# LOC107890215 – Actin-depolymerizing factor 7 in Gossypium hirsutum

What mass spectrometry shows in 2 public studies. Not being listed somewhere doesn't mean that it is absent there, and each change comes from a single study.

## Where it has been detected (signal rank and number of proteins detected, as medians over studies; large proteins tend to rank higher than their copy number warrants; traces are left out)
  mature pollen  #140 of 4400 (1 study)
  pollen  #120 of 810 (1 study)
  pollen, binucleate microspore stage  #1500 of 4500 (1 study)